**PA14_36500 – Putative cellulase in Pseudomonas aeruginosa**

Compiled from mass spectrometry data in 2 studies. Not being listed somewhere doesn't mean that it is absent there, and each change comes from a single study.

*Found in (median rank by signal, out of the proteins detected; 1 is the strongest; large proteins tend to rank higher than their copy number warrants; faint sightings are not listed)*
* cultured cells — no. 2300 of 3600 (2 studies, 1700 to 2900)

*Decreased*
* Pseudomonas aeruginosa UCBPP-PA14 cells in MOPS minimal medium | 24 h carbon starvation (after nitrogen starvation) vs 48 h nitrogen starvation | 1.6× (n=4)
* Pseudomonas aeruginosa UCBPP-PA14 cells in MOPS minimal medium | nutrient-replete growth vs 48 h nitrogen starvation | 8.1× (n=4)